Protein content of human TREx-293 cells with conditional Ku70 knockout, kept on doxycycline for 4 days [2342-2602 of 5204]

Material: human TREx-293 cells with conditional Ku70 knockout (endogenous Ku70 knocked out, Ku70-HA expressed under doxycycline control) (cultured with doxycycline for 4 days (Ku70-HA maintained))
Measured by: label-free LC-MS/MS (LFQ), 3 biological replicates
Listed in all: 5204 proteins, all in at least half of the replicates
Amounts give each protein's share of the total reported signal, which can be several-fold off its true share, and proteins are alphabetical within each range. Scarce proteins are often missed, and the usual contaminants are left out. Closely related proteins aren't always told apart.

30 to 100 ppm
ABCB1 (ATP-dependent translocase ABCB1) [P08183]; ABCB10 (ATP-binding cassette sub-family B member 10, mitochondrial) [Q9NRK6]; ADPRS (ADP-ribosylhydrolase ARH3) [Q9NX46]; AFG2A (ATPase family gene 2 protein homolog A) [Q8NB90]; AHCTF1 (Protein ELYS) [Q8WYP5]; AKAP8 (A-kinase anchor protein 8) [O43823]; ALKBH5 (RNA demethylase ALKBH5) [Q6P6C2]; ANXA3 (Annexin A3) [P12429]; AP3S1 (AP-3 complex subunit sigma-1) [Q92572]; APOO (MICOS complex subunit MIC26) [Q9BUR5]; ARFGAP2 (ADP-ribosylation factor GTPase-activating protein 2) [Q8N6H7]; ARID2 (AT-rich interactive domain-containing protein 2) [Q68CP9]; ARL2 (ADP-ribosylation factor-like protein 2) [P36404].
ARPP19 (cAMP-regulated phosphoprotein 19) [P56211]; ARRB2 (Beta-arrestin-2) [P32121]; ASDURF (ASNSD1 upstream open reading frame protein) [L0R819]; ASPH (Aspartyl/asparaginyl beta-hydroxylase) [Q12797]; ATF7IP (Activating transcription factor 7-interacting protein 1) [Q6VMQ6]; ATG3 (Ubiquitin-like-conjugating enzyme ATG3) [Q9NT62]; ATP6V0A2 (V-type proton ATPase 116 kDa subunit a 2) [Q9Y487]; ATPAF1 (ATP synthase mitochondrial F1 complex assembly factor 1) [Q5TC12]; AUP1 (Lipid droplet-regulating VLDL assembly factor AUP1) [Q9Y679]; BID (BH3-interacting domain death agonist) [P55957]; BNIP1 (Vesicle transport protein SEC20) [Q12981]; BRAT1 (Integrator complex assembly factor BRAT1) [Q6PJG6]; BUB1B (Mitotic checkpoint serine/threonine-protein kinase BUB1 beta) [O60566].
BUD31 (Protein BUD31 homolog) [P41223]; C1orf198 (Uncharacterized protein C1orf198) [Q9H425]; C8orf33 (UPF0488 protein C8orf33) [Q9H7E9]; CAB39 (Calcium-binding protein 39) [Q9Y376]; CALM3/CALM2/CALM1 (Calmodulin-3) [P0DP25]; CASK (Peripheral plasma membrane protein CASK) [O14936]; CBL (E3 ubiquitin-protein ligase CBL) [P22681]; CCDC12 (Coiled-coil domain-containing protein 12) [Q8WUD4]; CCNK (Cyclin-K) [O75909]; CD81 (CD81 antigen) [P60033]; CDC23 (Cell division cycle protein 23 homolog) [Q9UJX2]; CDK12 (Cyclin-dependent kinase 12) [Q9NYV4]; CDK5 (Cyclin-dependent kinase 5) [Q00535].
CDK9 (Cyclin-dependent kinase 9) [P50750]; CENPF (Centromere protein F) [P49454]; CHID1 (Chitinase domain-containing protein 1) [Q9BWS9]; CHMP1A (Charged multivesicular body protein 1a) [Q9HD42]; CLASP1 (CLIP-associating protein 1) [Q7Z460]; CLEC16A (Protein CLEC16A) [Q2KHT3]; CMTR1 (Cap-specific mRNA (nucleoside-2'-O-)-methyltransferase 1) [Q8N1G2]; CNOT2 (CCR4-NOT transcription complex subunit 2) [Q9NZN8]; COG7 (Conserved oligomeric Golgi complex subunit 7) [P83436]; COMMD4 (COMM domain-containing protein 4) [Q9H0A8]; COX6C (Cytochrome c oxidase subunit 6C) [P09669]; CPNE8 (Copine-8) [Q86YQ8]; CRLF3 (Cytokine receptor-like factor 3) [Q8IUI8].
CSNK1E (Casein kinase I isoform epsilon) [P49674]; CSTF2T (Cleavage stimulation factor subunit 2 tau variant) [Q9H0L4]; DCUN1D5 (DCN1-like protein 5) [Q9BTE7]; DDX49 (Probable ATP-dependent RNA helicase DDX49) [Q9Y6V7]; DHX37 (Probable ATP-dependent RNA helicase DHX37) [Q8IY37]; DHX40 (Probable ATP-dependent RNA helicase DHX40) [Q8IX18]; DIAPH3 (Protein diaphanous homolog 3) [Q9NSV4]; DNAJB12 (DnaJ homolog subfamily B member 12) [Q9NXW2]; DNAJC10 (DnaJ homolog subfamily C member 10) [Q8IXB1]; DNAJC5 (DnaJ homolog subfamily C member 5) [Q9H3Z4]; DUS3L (tRNA-dihydrouridine(47) synthase [NAD(P)(+)]-like) [Q96G46]; EFHD2 (EF-hand domain-containing protein D2) [Q96C19]; ERBIN (Erbin) [Q96RT1].
ERCC6L (DNA excision repair protein ERCC-6-like) [Q2NKX8]; ERMP1 (Endoplasmic reticulum metallopeptidase 1) [Q7Z2K6]; FAM98A (Protein FAM98A) [Q8NCA5]; FASTKD2 (FAST kinase domain-containing protein 2, mitochondrial) [Q9NYY8]; FLAD1 (FAD synthase) [Q8NFF5]; FMR1 (Fragile X messenger ribonucleoprotein 1) [Q06787]; GABARAPL2 (Gamma-aminobutyric acid receptor-associated protein-like 2) [P60520]; GCA (Grancalcin) [P28676]; GCLM (Glutamate--cysteine ligase regulatory subunit) [P48507]; GHITM (Growth hormone-inducible transmembrane protein) [Q9H3K2]; GLMN (Glomulin) [Q92990]; GNPAT (Dihydroxyacetone phosphate acyltransferase) [O15228]; GOLGA3 (Golgin subfamily A member 3) [Q08378].
GRAMD1A (Protein Aster-A) [Q96CP6]; GRHPR (Glyoxylate reductase/hydroxypyruvate reductase) [Q9UBQ7]; GRIPAP1 (GRIP1-associated protein 1) [Q4V328]; GTF3C3 (General transcription factor 3C polypeptide 3) [Q9Y5Q9]; H1-3 (Histone H1.3) [P16402]; HACL1 (2-hydroxyacyl-CoA lyase 1) [Q9UJ83]; HEBP2 (Heme-binding protein 2) [Q9Y5Z4]; HLA-C (HLA class I histocompatibility antigen, C alpha chain) [P10321]; HMBS (Porphobilinogen deaminase) [P08397]; IFT25 (Intraflagellar transport protein 25 homolog) [Q9Y547]; IKBKG (NF-kappa-B essential modulator) [Q9Y6K9]; IMPA1 (Inositol monophosphatase 1) [P29218]; INTS3 (Integrator complex subunit 3) [Q68E01].
IQSEC1 (IQ motif and SEC7 domain-containing protein 1) [Q6DN90]; IRAK1 (Interleukin-1 receptor-associated kinase 1) [P51617]; KAT7 (Histone acetyltransferase KAT7) [O95251]; KBTBD8 (Kelch repeat and BTB domain-containing protein 8) [Q8NFY9]; KDM3B (Lysine-specific demethylase 3B) [Q7LBC6]; KGD4 (Alpha-ketoglutarate dehydrogenase component 4) [P82909]; KIF21A (Kinesin-like protein KIF21A) [Q7Z4S6]; KNTC1 (Kinetochore-associated protein 1) [P50748]; KYAT3 (Kynurenine--oxoglutarate transaminase 3) [Q6YP21]; LACTB2 (Endoribonuclease LACTB2) [Q53H82]; LARP4 (La-related protein 4) [Q71RC2]; LARS2 (Leucine--tRNA ligase, mitochondrial) [Q15031]; LEMD2 (LEM domain-containing protein 2) [Q8NC56].
LEO1 (RNA polymerase-associated protein LEO1) [Q8WVC0]; LIG4 (DNA ligase 4) [P49917]; LIN28B (Protein lin-28 homolog B) [Q6ZN17]; LRRC41 (Leucine-rich repeat-containing protein 41) [Q15345]; LYN (Tyrosine-protein kinase Lyn) [P07948]; LZIC (Protein LZIC) [Q8WZA0]; MAP2K4 (Dual specificity mitogen-activated protein kinase kinase 4) [P45985]; MARCHF5 (E3 ubiquitin-protein ligase MARCHF5) [Q9NX47]; MCRIP1 (Mapk-regulated corepressor-interacting protein 1) [C9JLW8]; MEPCE (7SK snRNA methylphosphate capping enzyme) [Q7L2J0]; METTL1 (tRNA (guanine-N(7)-)-methyltransferase) [Q9UBP6]; MGST1 (Microsomal glutathione S-transferase 1) [P10620]; MICU1 (Calcium uptake protein 1, mitochondrial) [Q9BPX6].
MKLN1 (Muskelin) [Q9UL63]; MORC2 (ATPase MORC2) [Q9Y6X9]; MORF4L2 (Mortality factor 4-like protein 2) [Q15014]; MRPL17 (Large ribosomal subunit protein bL17m) [Q9NRX2]; MRPL28 (Large ribosomal subunit protein bL28m) [Q13084]; MRPL40 (Large ribosomal subunit protein mL40) [Q9NQ50]; MRPL46 (Large ribosomal subunit protein mL46) [Q9H2W6]; MRPL55 (Large ribosomal subunit protein mL55) [Q7Z7F7]; MRPS17 (Small ribosomal subunit protein uS17m) [Q9Y2R5]; MRPS25 (Small ribosomal subunit protein mS25) [P82663]; MRPS26 (Small ribosomal subunit protein mS26) [Q9BYN8]; MYH14 (Myosin-14) [Q7Z406]; MYO5A (Unconventional myosin-Va) [Q9Y4I1].
NAA16 (N-alpha-acetyltransferase 16, NatA auxiliary subunit) [Q6N069]; NAA20 (N-alpha-acetyltransferase 20) [P61599]; NACC1 (Nucleus accumbens-associated protein 1) [Q96RE7]; NAGK (N-acetyl-D-glucosamine kinase) [Q9UJ70]; NBN (Nibrin) [O60934]; NCAM1 (Neural cell adhesion molecule 1) [P13591]; NDC80 (Kinetochore protein NDC80 homolog) [O14777]; NDUFA11 (NADH dehydrogenase [ubiquinone] 1 alpha subcomplex subunit 11) [Q86Y39]; NDUFA2 (NADH dehydrogenase [ubiquinone] 1 alpha subcomplex subunit 2) [O43678]; NDUFB11 (NADH dehydrogenase [ubiquinone] 1 beta subcomplex subunit 11, mitochondrial) [Q9NX14]; NDUFS4 (NADH dehydrogenase [ubiquinone] iron-sulfur protein 4, mitochondrial) [O43181]; NEK7 (Serine/threonine-protein kinase Nek7) [Q8TDX7]; NEK9 (Serine/threonine-protein kinase Nek9) [Q8TD19].
NELFA (Negative elongation factor A) [Q9H3P2]; NELFCD (Negative elongation factor C/D) [Q8IXH7]; NEMF (Ribosome quality control complex subunit NEMF) [O60524]; NGDN (Neuroguidin) [Q8NEJ9]; NIPSNAP3A (Protein NipSnap homolog 3A) [Q9UFN0]; NIT2 (Omega-amidase NIT2) [Q9NQR4]; NPTN (Neuroplastin) [Q9Y639]; NUCKS1 (Nuclear ubiquitous casein and cyclin-dependent kinase substrate 1) [Q9H1E3]; NUDCD1 (NudC domain-containing protein 1) [Q96RS6]; ORC4 (Origin recognition complex subunit 4) [O43929]; ORC5 (Origin recognition complex subunit 5) [O43913]; OSTF1 (Osteoclast-stimulating factor 1) [Q92882]; PATL1 (Protein PAT1 homolog 1) [Q86TB9].
PHF6 (PHD finger protein 6) [Q8IWS0]; PI4K2A (Phosphatidylinositol 4-kinase type 2-alpha) [Q9BTU6]; PIGS (GPI-anchor transamidase component PIGS) [Q96S52]; PIH1D1 (PIH1 domain-containing protein 1) [Q9NWS0]; PIK3C3 (Phosphatidylinositol 3-kinase catalytic subunit type 3) [Q8NEB9]; PIP5K1A (Phosphatidylinositol 4-phosphate 5-kinase type-1 alpha) [Q99755]; PKN1 (Serine/threonine-protein kinase N1) [Q16512]; PLEKHA7 (Pleckstrin homology domain-containing family A member 7) [Q6IQ23]; POGLUT2 (Protein O-glucosyltransferase 2) [Q6UW63]; POLE (DNA polymerase epsilon catalytic subunit A) [Q07864]; POLR1E (DNA-directed RNA polymerase I subunit RPA49) [Q9GZS1]; PPM1B (Protein phosphatase 1B) [O75688]; PPP1R14B (Protein phosphatase 1 regulatory subunit 14B) [Q96C90].
PPP4R2 (Serine/threonine-protein phosphatase 4 regulatory subunit 2) [Q9NY27]; PRCC (Proline-rich protein PRCC) [Q92733]; PRKCA (Protein kinase C alpha type) [P17252]; PRKCI (Protein kinase C iota type) [P41743]; PRPF38A (Pre-mRNA-splicing factor 38A) [Q8NAV1]; PRPS2 (Ribose-phosphate pyrophosphokinase 2) [P11908]; PRRC1 (Protein PRRC1) [Q96M27]; PSMD9 (26S proteasome non-ATPase regulatory subunit 9) [O00233]; PTPN23 (Tyrosine-protein phosphatase non-receptor type 23) [Q9H3S7]; PUS1 (Pseudouridylate synthase 1 homolog) [Q9Y606]; PYCR3 (Pyrroline-5-carboxylate reductase 3) [Q53H96]; PYM1 (Partner of Y14 and mago) [Q9BRP8]; QRICH1 (Transcriptional regulator QRICH1) [Q2TAL8].
RAB23 (Ras-related protein Rab-23) [Q9ULC3]; RAB9A (Ras-related protein Rab-9A) [P51151]; RAD18 (E3 ubiquitin-protein ligase RAD18) [Q9NS91]; RBBP5 (Retinoblastoma-binding protein 5) [Q15291]; RBM12B (RNA-binding protein 12B) [Q8IXT5]; RCOR1 (REST corepressor 1) [Q9UKL0]; REEP4 (Receptor expression-enhancing protein 4) [Q9H6H4]; REXO2 (Oligoribonuclease, mitochondrial) [Q9Y3B8]; REXO4 (RNA exonuclease 4) [Q9GZR2]; RIOK2 (Serine/threonine-protein kinase RIO2) [Q9BVS4]; RMDN3 (Regulator of microtubule dynamics protein 3) [Q96TC7]; RNASEH2B (Ribonuclease H2 subunit B) [Q5TBB1]; RNF213 (E3 ubiquitin-protein ligase RNF213) [Q63HN8].
RNMT (mRNA cap guanine-N(7) methyltransferase) [O43148]; RPL29 (Large ribosomal subunit protein eL29) [P47914]; RRP15 (RRP15-like protein) [Q9Y3B9]; RTCA (RNA 3'-terminal phosphate cyclase) [O00442]; SACS (Sacsin) [Q9NZJ4]; SBNO1 (Protein strawberry notch homolog 1) [A3KN83]; SCARB2 (Lysosome membrane protein 2) [Q14108]; SCO2 (Protein SCO2 homolog, mitochondrial) [O43819]; SDF4 (45 kDa calcium-binding protein) [Q9BRK5]; SEC24A (Protein transport protein Sec24A) [O95486]; SEC61G (Protein transport protein Sec61 subunit gamma) [P60059]; SENP3 (Sentrin-specific protease 3) [Q9H4L4]; SEPTIN6 (Septin-6) [Q14141].
SFXN3 (Sideroflexin-3) [Q9BWM7]; SH3BGRL (Adapter SH3BGRL) [O75368]; SLC35A4 (SLC35A4 upstream open reading frame protein) [L0R6Q1]; SMAD4 (Mothers against decapentaplegic homolog 4) [Q13485]; SMARCAD1 (SWI/SNF-related matrix-associated actin-dependent regulator of chromatin subfamily A containing DEAD/H box 1) [Q9H4L7]; SMARCD1 (SWI/SNF-related matrix-associated actin-dependent regulator of chromatin subfamily D member 1) [Q96GM5]; SMG9 (Nonsense-mediated mRNA decay factor SMG9) [Q9H0W8]; SNX17 (Sorting nexin-17) [Q15036]; SNX6 (Sorting nexin-6) [Q9UNH7]; SPC25 (Kinetochore protein Spc25) [Q9HBM1]; SPTBN2 (Spectrin beta chain, non-erythrocytic 2) [O15020]; SPTLC1 (Serine palmitoyltransferase 1) [O15269]; SRPK2 (SRSF protein kinase 2) [P78362].
STAM (Signal transducing adapter molecule 1) [Q92783]; STAMBP (STAM-binding protein) [O95630]; STRN (Striatin) [O43815]; STX5 (Syntaxin-5) [Q13190]; SUN1 (SUN domain-containing protein 1) [O94901]; SUPT4H1 (Transcription elongation factor SPT4) [P63272]; SYNE1 (Nesprin-1) [Q8NF91]; SYNE2 (Nesprin-2) [Q8WXH0]; TBL2 (Transducin beta-like protein 2) [Q9Y4P3]; THUMPD1 (THUMP domain-containing protein 1) [Q9NXG2]; TIGAR (Fructose-2,6-bisphosphatase TIGAR) [Q9NQ88]; TJP2 (Tight junction protein 2) [Q9UDY2]; TMED1 (Transmembrane emp24 domain-containing protein 1) [Q13445].
TMED4 (Transmembrane emp24 domain-containing protein 4) [Q7Z7H5]; TMEM165 (Putative divalent cation/proton antiporter TMEM165) [Q9HC07]; TMEM97 (Sigma intracellular receptor 2) [Q5BJF2]; TRIM33 (E3 ubiquitin-protein ligase TRIM33) [Q9UPN9]; TRNT1 (CCA tRNA nucleotidyltransferase 1, mitochondrial) [Q96Q11]; TTC5 (Tetratricopeptide repeat protein 5) [Q8N0Z6]; TTK (Dual specificity protein kinase TTK) [P33981]; TXNL4A (Thioredoxin-like protein 4A) [P83876]; UBAP2 (Ubiquitin-associated protein 2) [Q5T6F2]; UBL4A (Ubiquitin-like protein 4A) [P11441]; UBXN4 (UBX domain-containing protein 4) [Q92575]; UBXN7 (UBX domain-containing protein 7) [O94888]; UPF2 (Regulator of nonsense transcripts 2) [Q9HAU5].
UQCRQ (Cytochrome b-c1 complex subunit 8) [O14949]; URB2 (Unhealthy ribosome biogenesis protein 2 homolog) [Q14146]; USP16 (Ubiquitin carboxyl-terminal hydrolase 16) [Q9Y5T5]; UTP25 (U3 small nucleolar RNA-associated protein 25 homolog) [Q68CQ4]; VAMP7 (Vesicle-associated membrane protein 7) [P51809]; VAMP8 (Vesicle-associated membrane protein 8) [Q9BV40]; VPS16 (Vacuolar protein sorting-associated protein 16 homolog) [Q9H269]; WDR11 (WD repeat-containing protein 11) [Q9BZH6]; WDR4 (tRNA (guanine-N(7)-)-methyltransferase non-catalytic subunit WDR4) [P57081]; XRCC1 (DNA repair protein XRCC1) [P18887]; YEATS4 (YEATS domain-containing protein 4) [O95619]; ZCCHC3 (Zinc finger CCHC domain-containing protein 3) [Q9NUD5]; ZNF592 (Zinc finger protein 592) [Q92610].
ZNF622 (Cytoplasmic 60S subunit biogenesis factor ZNF622) [Q969S3].